Homo sapiens BARGIN, Bargin

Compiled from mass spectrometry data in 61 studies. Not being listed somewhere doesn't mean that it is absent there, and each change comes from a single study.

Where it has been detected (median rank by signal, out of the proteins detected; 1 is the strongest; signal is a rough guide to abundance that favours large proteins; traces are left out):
- TEX cells [rank 500 of 6800 (1 study)]
- hESC-derived organoids [rank 1500 of 7200 (1 study)]
- spleen [rank 1000 of 3200 (1 study)]
- GP2d cells [rank 1600 of 6200 (1 study)]
- ACH-3P cells [rank 1100 of 2600 (1 study)]
- KBM-7 cells [rank 1900 of 7500 (1 study)]
- blood neutrophils [rank 1500 of 4100 (2 studies, 1200 to 1700)]
- high-grade glioma [rank 1600 of 4600 (1 study)]
- stem cell-derived islets [rank 1900 of 4700 (1 study)]
- heart left ventricle [rank 2300 of 5500 (1 study)]
- trophectoderm-like cells [rank 3000 of 8600 (1 study)]
- OCI cells [rank 1700 of 2900 (1 study)]
- Jurkat cells [rank 2800 of 6800 (5 studies, 2100 to 5200)]
- cancer cell lines [rank 2900 of 7300 (1 study)]
- MV4-11 cells [rank 2600 of 5900 (2 studies, 1900 to 3400)]
- skin [rank 2100 of 3400 (2 studies, 1600 to 2600)]
- aortic smooth muscle cells [rank 2600 of 5300 (1 study)]
- HEK293 cells [rank 3400 of 7700 (6 studies, 2300 to 5500)]
- NLF cells [rank 2400 of 3600 (1 study)]
- NBL-S cells [rank 2600 of 3900 (1 study)]
- HepG2 cells [rank 3300 of 6200 (3 studies, 1800 to 4900)]
- cultured adipocytes [rank 3200 of 6000 (1 study)]
- SW480 cells [rank 3400 of 6700 (2 studies, 3100 to 3700)]
- intestinal epithelial cell monolayers [rank 3100 of 5500 (1 study)]
- kidney organoids [rank 2800 of 4200 (1 study)]
- K562 cells [rank 3300 of 5500 (4 studies, 1300 to 3600)]
- SK-N-BE(2) cells [rank 3600 of 6800 (2 studies, 3500 to 3800)]
- RKO cells [rank 3700 of 6700 (2 studies, 2300 to 5100)]
- SH-SY5Y cells [rank 3700 of 6500 (3 studies, 3200 to 3800)]
- KM12SM cells [rank 3900 of 6700 (1 study)]
- KM12C cells [rank 4000 of 6800 (1 study)]
- jejunal enterocytes [rank 3900 of 6200 (1 study)]
- SW620 cells [rank 4100 of 6800 (1 study)]
- D283 Med cells [rank 5200 of 9600 (1 study)]
- jejunal mucosa [rank 4300 of 6400 (1 study)]
- cerebral organoids [rank 4800 of 7800 (1 study)]
- kidney cortex [rank 4300 of 6200 (1 study)]
- BE(2)-C cells [rank 4700 of 7400 (1 study)]
- PC-3 cells [rank 5200 of 7500 (1 study)]
- MM.1S cells [rank 5600 of 8300 (1 study)]

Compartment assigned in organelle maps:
- cytosol [HEK293 cells, SGBS adipocytes]

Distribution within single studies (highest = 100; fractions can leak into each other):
- HepG2 cells 100, U2OS cells 52, MCF7 cells 49, RKO cells 46, down to A549 cells 2

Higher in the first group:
- cortical organoids (IDMA medium) vs undifferentiated iPSCs — 10-week cortical organoids differentiated from human induced pluripotent stem cells vs human induced pluripotent stem cells (UCLiOO017-A-1 line) — quantified only in IDMA organoid (n=3)
- orthochromatic stage vs polychromatophilic stage — FACS-sorted erythroid cells from in vitro differentiation of human CD34+ hematopoietic stem and progenitor cells — 1.6× (n=4)
- day 10 of neuronal differentiation vs undifferentiated iPSCs — human KOLF2.1J iPSCs differentiated into neurons in culture — 1.7× (n=5)
- day 14 of neuronal differentiation vs undifferentiated iPSCs — human KOLF2.1J iPSCs differentiated into neurons in culture — 2.2× (n=5)
- day 21 of neuronal differentiation vs undifferentiated iPSCs — human KOLF2.1J iPSCs differentiated into neurons in culture — 2.5× (n=5)
- day 28 of neuronal differentiation vs undifferentiated iPSCs — human KOLF2.1J iPSCs differentiated into neurons in culture — 4.2× (n=5)
- day 34 vs day 22 of differentiation — kidney organoids differentiated from human induced pluripotent stem cells — 1.8× (n=3)

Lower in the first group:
- term vs second trimester gestation — extracellular vesicles isolated from human amniotic fluid — 3.7× (n=6)
- STIL vs FOXJ1-negative epithelium — laser-microdissected epithelial cells from human fallopian tube lesions and high-grade serous carcinoma — 1.8× (n=8)
- chronic heat stress 39 °C for 1 day vs 37 °C, wild type — human HEK293T cells — 1.6× (n=3)
- day 1 vs day 0 of neuronal differentiation — H9 human embryonic stem cells differentiating into induced neurons by NGN2 induction — 1.4× (n=2)
- day 2 vs day 0 of neuronal differentiation — H9 human embryonic stem cells differentiating into induced neurons by NGN2 induction — 1.4× (n=2)
- day 4 vs day 0 of neuronal differentiation — H9 human embryonic stem cells differentiating into induced neurons by NGN2 induction — 1.3× (n=2)
- day 6 vs day 0 of neuronal differentiation — H9 human embryonic stem cells differentiating into induced neurons by NGN2 induction — 1.6× (n=2); this study has 3 more such comparisons
- day 7 of differentiation vs day 0 iPSCs — human Ff-I01 iPSCs differentiated into hepatocyte-like cells in 2D culture — 1.9× (n=3)
- day 9 of differentiation vs day 0 iPSCs — human Ff-I01 iPSCs differentiated into hepatocyte-like cells in 2D culture — 1.9× (n=3)
- day 11 of differentiation vs day 0 iPSCs — human Ff-I01 iPSCs differentiated into hepatocyte-like cells in 2D culture — 2.1× (n=3)
- day 13 of differentiation vs day 0 iPSCs — human Ff-I01 iPSCs differentiated into hepatocyte-like cells in 2D culture — 1.8× (n=3)
- differentiation day 3 (72 h) vs proliferating myoblasts (day -1) — immortalized human KM155C25 skeletal muscle satellite cells — 1.4× (n=3)
- differentiation day 4 (96 h) vs proliferating myoblasts (day -1) — immortalized human KM155C25 skeletal muscle satellite cells — 1.5× (n=3)
- long-term estrogen deprivation vs parental regular medium — human MCF7 breast cancer cells — 1.9× (n=3)
- palbociclib (24 h) vs DMSO — human MM.1S multiple myeloma cells — 1.4× (n=2)
- YKL-06-102 (24 h) vs DMSO — human MM.1S multiple myeloma cells — 1.5× (n=2)

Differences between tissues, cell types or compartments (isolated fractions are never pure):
- hiPS cells vs HEK293 cells, both carrying inducible KRAB-dCas9 — Homo sapiens — 4.9× higher (n=3)

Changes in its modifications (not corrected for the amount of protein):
- S183 phosphorylation (Q6ZT62): pancreatic tumor vs non-tumor tissue — human pancreatic tissue — 5.1× higher (n=15)
- S270 phosphorylation (Q6ZT62): pancreatic tumor vs non-tumor tissue — human pancreatic tissue — 6.6× higher (n=15)